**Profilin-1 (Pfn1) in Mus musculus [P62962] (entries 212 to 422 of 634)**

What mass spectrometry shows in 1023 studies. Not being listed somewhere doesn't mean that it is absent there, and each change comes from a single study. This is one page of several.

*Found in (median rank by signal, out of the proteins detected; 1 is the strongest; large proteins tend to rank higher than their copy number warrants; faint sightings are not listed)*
jejunum — rank 160 of 4500 (4 studies, 25 to 310)
forepaw — rank 140 of 3500 (1 study)
aortic arch — rank 96 of 1700 (3 studies, 93 to 470)
ileum — rank 94 of 1600 (3 studies, 56 to 120)
B16-F10 cells — rank 200 of 7400 (1 study)
dentate gyrus — rank 150 of 3800 (2 studies, 110 to 180)
skin fibroblasts — rank 180 of 5400 (1 study)
hippocampal neurons — rank 200 of 7300 (2 studies, 150 to 260)
kidney (Mus musculus with Mouse kidney parvovirus) — rank 110 of 2100 (1 study)
metaphase II oocytes — rank 99 of 1600 (1 study)
brainstem — rank 180 of 5000 (2 studies, 120 to 240)
testis — rank 180 of 5200 (9 studies, middle half 110 to 220)
cortical neurons — rank 180 of 4900 (9 studies, middle half 94 to 260)
primary neurons — rank 180 of 5000 (2 studies, 160 to 200)
TtT/GF cells — rank 110 of 2000 (1 study)
oocytes — rank 110 of 2000 (9 studies, middle half 87 to 120)
ear dermis — rank 120 of 2000 (1 study)
B16 cells — rank 200 of 5600 (1 study)
MII oocytes — rank 160 of 3800 (4 studies, 84 to 720)
muscle stem cells — rank 200 of 5900 (2 studies, 26 to 380)
neural retina — rank 210 of 6200 (2 studies, 170 to 240)
back skin dermis — rank 120 of 1900 (1 study)
blastocyst — rank 180 of 4200 (5 studies, 20 to 990)
frontal cortex — rank 180 of 4200 (3 studies, 110 to 270)
intestinal villus — rank 91 of 1000 (1 study)
EpH4 cells — rank 120 of 1800 (1 study)
pancreatic islets — rank 210 of 5500 (7 studies, 100 to 380)
colon epithelial cells — rank 200 of 4700 (5 studies, 130 to 340)
synovial fluid — rank 130 of 2000 (1 study)
mesangial cells — rank 170 of 3500 (1 study)
middle cerebral artery — rank 98 of 1100 (1 study)
corpus callosum — rank 220 of 5100 (2 studies, 140 to 290)
KPK cells — rank 180 of 3700 (1 study)
neural stem cells — rank 180 of 3600 (4 studies, 57 to 260)
Hoxb8-FL cells — rank 160 of 2600 (1 study)
cortical neurons (Mus musculus with West Nile virus) — rank 220 of 4800 (1 study)
colon tuft cells — rank 91 of 830 (1 study)
8-cell embryo — rank 140 of 1900 (4 studies, 79 to 610)
dentate gyrus granule cell layer — rank 200 of 3700 (1 study)
Renca cells — rank 99 of 920 (1 study)
colon enterocytes — rank 130 of 1500 (1 study)
cortical cultures (Mus musculus with Human alphaherpesvirus 1) — rank 210 of 4100 (1 study)
liver endothelial cells — rank 210 of 4100 (1 study)
brain endothelial cells — rank 200 of 3700 (6 studies, 110 to 220)
cultured hippocampal neurons — rank 220 of 4400 (1 study)
kidney medullary cells — rank 220 of 4200 (1 study)
pancreatic beta cells — rank 180 of 2700 (2 studies, 77 to 280)
spinal cord — rank 200 of 3300 (6 studies, 94 to 400)
hippocampal CA pyramidal cell layer — rank 220 of 3800 (1 study)
prefrontal cortex — rank 280 of 6200 (3 studies, 180 to 310)
periodontal ligament — rank 80 of 500 (1 study)
colon secretory progenitor cells — rank 120 of 1100 (1 study)
tear fluid — rank 130 of 1300 (2 studies, 78 to 180)
back skin — rank 220 of 3600 (1 study)
lung tumor-derived cells — rank 150 of 1800 (1 study)
soleus muscle — rank 240 of 4200 (7 studies, 150 to 560)
midbrain — rank 260 of 5100 (1 study)
circle of Willis — rank 230 of 4000 (1 study)
gastric epithelial cells — rank 250 of 4400 (1 study)
hippocampal slice culture — rank 160 of 1800 (1 study)
embryonic heart ventricle — rank 85 of 500 (1 study)
cerebellum — rank 230 of 3500 (12 studies, middle half 180 to 330)
forebrain — rank 260 of 4700 (2 studies, 210 to 320)
bronchoalveolar lavage fluid — rank 100 of 690 (4 studies, 49 to 160)
cortex — rank 230 of 3400 (4 studies, 83 to 330)
colon absorptive progenitor cells — rank 160 of 1600 (1 study)
morula — rank 200 of 2400 (4 studies, 34 to 630)
MIN6 cells — rank 300 of 5600 (2 studies, 270 to 340)
cornea — rank 120 of 880 (1 study)
spinal cord neural stem cells — rank 300 of 5400 (1 study)
4-cell embryo — rank 170 of 1700 (4 studies, 90 to 560)
hippocampus — rank 260 of 4100 (48 studies, middle half 160 to 440)
pulmonary artery smooth muscle cells — rank 200 of 2200 (1 study)
trachea — rank 150 of 1300 (1 study)
striatum — rank 280 of 4700 (11 studies, middle half 250 to 410)
dorsal root ganglion — rank 370 of 7900 (3 studies, 230 to 660)
cortico-hippocampal neurons — rank 270 of 3800 (1 study)
cornea (Mus musculus with Homo sapiens) — rank 120 of 830 (1 study)
colon crypt stem cells — rank 180 of 1600 (1 study)
right ventricle — rank 300 of 4600 (3 studies, 180 to 440)
carotid artery — rank 76 of 300 (1 study)
liver — rank 290 of 4500 (97 studies, middle half 210 to 420)
lacrimal gland — rank 170 of 1500 (1 study)
brain — rank 300 of 4400 (46 studies, middle half 220 to 590)
glomerular endothelial cells — rank 290 of 4000 (1 study)
cecal submucosal edema — rank 210 of 2100 (1 study)
brown adipose tissue — rank 290 of 3800 (12 studies, middle half 220 to 410)
kidney cortex — rank 190 of 1700 (2 studies, 160 to 220)
kidney — rank 330 of 4800 (28 studies, middle half 260 to 440)
E0771 cells — rank 360 of 6000 (1 study)
gonadal white adipose tissue — rank 150 of 1000 (1 study)
primary hepatocytes — rank 340 of 4900 (2 studies, 100 to 570)
hypothalamus — rank 300 of 3900 (9 studies, middle half 180 to 480)
heart — rank 280 of 3300 (39 studies, middle half 230 to 390)
mixed forebrain culture — rank 290 of 3300 (1 study)
plantaris muscle — rank 87 of 300 (1 study)
cerebral cortex — rank 340 of 4400 (16 studies, middle half 260 to 580)
heart infarct border zone — rank 280 of 2900 (1 study)
olfactory bulb — rank 310 of 3600 (3 studies, 93 to 1500)
humerus — rank 81 of 240 (1 study)
amniotic fluid — rank 120 of 530 (1 study)
intestinal smooth muscle — rank 160 of 960 (1 study)
podocytes — rank 390 of 5500 (2 studies, 300 to 480)
urine — rank 190 of 1300 (2 studies, 64 to 320)
intestinal crypts — rank 330 of 3800 (2 studies, 71 to 590)
late 2-cell embryo — rank 390 of 5200 (2 studies, 200 to 580)
left ventricle — rank 330 of 3500 (6 studies, 100 to 940)
muscle — rank 340 of 3500 (1 study)
spinal cord stem cell cultures — rank 410 of 4900 (1 study)
quadriceps muscle — rank 330 of 3100 (3 studies, 270 to 930)
motor cortex — rank 270 of 2100 (1 study)
thalamus — rank 430 of 5200 (2 studies, 260 to 600)
ventral mesencephalon — rank 230 of 1500 (1 study)
heart left ventricle — rank 310 of 2500 (8 studies, middle half 190 to 430)
lymph node fibroblastic reticular cells — rank 320 of 2800 (1 study)
late 1-cell embryo — rank 440 of 5200 (2 studies, 230 to 660)
suprachiasmatic nucleus — rank 240 of 1500 (1 study)
cardiomyocytes — rank 250 of 1600 (4 studies, 240 to 410)
tendon — rank 340 of 3000 (2 studies, 340 to 350)
intestinal juice — rank 130 of 360 (1 study)
ascites — rank 250 of 1500 (2 studies, 240 to 270)
dendritic cells — rank 160 of 560 (1 study)
alveolar type 2 cells — rank 410 of 3700 (1 study)
gastrocnemius muscle — rank 350 of 2700 (7 studies, 260 to 560)
caudate putamen — rank 260 of 1500 (1 study)
cortical cultures — rank 350 of 2700 (2 studies, 190 to 520)
nucleus accumbens — rank 290 of 1700 (4 studies, 120 to 330)
diaphragm — rank 550 of 6100 (1 study)
medial forebrain bundle — rank 270 of 1500 (1 study)
seminal vesicle — rank 170 of 560 (1 study)
ventral tegmental area — rank 410 of 3200 (1 study)
skeletal muscle — rank 400 of 3000 (18 studies, middle half 320 to 450)
hepatocytes — rank 460 of 3900 (5 studies, 190 to 900)
retina — rank 420 of 3000 (16 studies, middle half 340 to 640)
intestinal crypt (Paneth cell-enriched) — rank 240 of 1000 (1 study)
somatosensory cortex — rank 120 of 250 (1 study)
muscle-tendon junction — rank 450 of 3400 (1 study)
brain interstitial fluid — rank 170 of 510 (1 study)
medial prefrontal cortex — rank 380 of 2400 (1 study)
induced regulatory T cells — rank 500 of 3800 (1 study)
tibialis anterior muscle — rank 360 of 1900 (4 studies, 250 to 810)
extensor digitorum longus muscle — rank 500 of 3400 (2 studies, 330 to 670)
cerebrospinal fluid — rank 330 of 1500 (6 studies, 170 to 460)
colon epithelium (Mus musculus with Citrobacter rodentium) — rank 690 of 6300 (1 study)
Th17 cells — rank 600 of 4600 (2 studies, 23 to 1200)
blood plasma — rank 270 of 840 (9 studies, middle half 220 to 280)
Purkinje cells — rank 490 of 2600 (1 study)
oral lavage — rank 140 of 200 (1 study)
efferent mesenteric lymph — rank 180 of 350 (1 study)
cardiac endothelial cells — rank 460 of 2100 (1 study)
KP-1 cells — rank 610 of 3600 (1 study)
rod photoreceptors — rank 330 of 1100 (1 study)
blood plasma (Mus musculus with Candida albicans) — rank 220 of 450 (1 study)
MC3T3 cells — rank 230 of 480 (1 study)
forebrain excitatory neurons — rank 740 of 4700 (1 study)
reticulocytes — rank 490 of 2000 (1 study)
feces (microbial community with Mus musculus) — rank 250 of 530 (2 studies, 160 to 350)
kidney tubules — rank 870 of 6100 (2 studies, 520 to 1200)
blood serum — rank 330 of 840 (3 studies, 280 to 360)
sperm — rank 740 of 4200 (3 studies, 650 to 740)
MH22a cells — rank 930 of 6300 (1 study)
triceps brachii muscle — rank 520 of 2000 (1 study)
type II pneumocytes — rank 470 of 1600 (1 study)
flexor digitorum brevis muscle — rank 510 of 1700 (1 study)
afferent mesenteric lymph — rank 230 of 330 (1 study)
lung endothelial cells — rank 390 of 900 (1 study)
J774A.1 cells (Mus musculus with Mycobacterium smegmatis) — rank 270 of 430 (1 study)
cone photoreceptors — rank 470 of 1100 (1 study)
cerebral microvessels — rank 690 of 2300 (1 study)
hippocampal graft (Homo sapiens with Mus musculus) — rank 1300 of 7600 (1 study)
skeletal muscle fibers — rank 620 of 1700 (2 studies, 440 to 800)
skeletal muscle endothelial cells — rank 510 of 810 (1 study)
cecal contents (microbial community with Mus musculus) — rank 1000 of 1800 (1 study)

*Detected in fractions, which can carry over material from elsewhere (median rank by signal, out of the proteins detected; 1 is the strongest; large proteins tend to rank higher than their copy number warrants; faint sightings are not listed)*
bone marrow neutrophils, neutrophil extracellular traps — rank 3 of 4600 (1 study)
bone marrow, cytoplasm — rank 7 of 7300 (1 study)
bone marrow neutrophils, neutrophil extracellular traps (Mus musculus with SFTS virus) — rank 7 of 4200 (1 study)
gonadal white adipocytes, culture medium — rank 10 of 6900 (1 study)
brain microvessels, microvascular fragments — rank 18 of 9100 (1 study)
C2C12 cells, cytoplasm — rank 31 of 6900 (1 study)
embryonic fibroblasts, culture medium — rank 18 of 2300 (2 studies, 14 to 23)
hepatic stellate cells, cytosol — rank 25 of 3100 (1 study)
fibroblasts, culture medium — rank 22 of 1900 (2 studies, 12 to 31)
MC38 cells, culture medium — rank 22 of 1800 (1 study)
T cells, extracellular vesicles — rank 14 of 620 (1 study)
small intestinal epithelial cells, cytosol — rank 41 of 4900 (1 study)
pancreas, extracellular matrix-enriched fraction — rank 24 of 1200 (1 study)
dental epithelium, nucleus — rank 31 of 2000 (1 study)
bone marrow, membranes — rank 64 of 8500 (1 study)
cytotoxic T cells, culture medium — rank 25 of 1000 (1 study)
bone marrow-derived macrophages, extracellular vesicles — rank 23 of 830 (1 study)
pancreatic cancer cells, culture medium — rank 47 of 2800 (1 study)
T-cell blasts, T-cell immunological synaptosomes — rank 52 of 3300 (1 study)
MH-S cells, extracellular vesicles — rank 62 of 4300 (1 study)
cortical neuron neurites, neurites — rank 64 of 4500 (1 study)
bone marrow-derived macrophages, culture medium — rank 33 of 1200 (1 study)
embryonic fibroblasts, cytoplasm — rank 43 of 2000 (1 study)
MIN6 cells, culture medium — rank 32 of 1100 (1 study)
primary myoblasts, cytoplasm — rank 61 of 3800 (1 study)
hippocampus, cytosol — rank 90 of 7800 (1 study)
mast cells, secretome — rank 19 of 340 (1 study)
embryonic stem cells, cytosol — rank 60 of 3300 (1 study)
cancer-associated fibroblasts, culture medium — rank 62 of 3400 (1 study)
astrocytes, culture medium — rank 63 of 3400 (1 study)
9091 pancreatic cancer cells, culture medium — rank 57 of 2700 (1 study)
cortical neuron soma, soma — rank 87 of 5800 (1 study)
brain endothelial cells, extracellular vesicles — rank 84 of 4900 (1 study)
E0771 LM2 cells, plasma membrane — rank 71 of 3300 (1 study)
Melan-A cells, extracellular vesicles — rank 36 of 830 (1 study)
mast cell intracellular traps, secretome — rank 28 of 440 (1 study)
cerebral cortex, cytosol — rank 120 of 8200 (1 study)
spleen macrophages, culture medium — rank 23 of 280 (1 study)